**SPBC460.02c Putative glutathione S-transferase C460.02c, Schizosaccharomyces pombe**

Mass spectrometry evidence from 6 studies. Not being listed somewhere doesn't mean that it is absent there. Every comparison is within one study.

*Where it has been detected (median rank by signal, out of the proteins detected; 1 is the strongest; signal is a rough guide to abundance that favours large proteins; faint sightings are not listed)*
- cultured cells — no. 330 of 1800 (4 studies, 180 to 590)

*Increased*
- phosphate starvation for 12 h vs phosphate-replete medium — culture medium of Schizosaccharomyces pombe cells grown in defined synthetic medium for 12 h — 7-fold (n=3)

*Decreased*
- phosphate-free medium for 24 h vs before starvation — Schizosaccharomyces pombe whole-cell lysates — 1.3-fold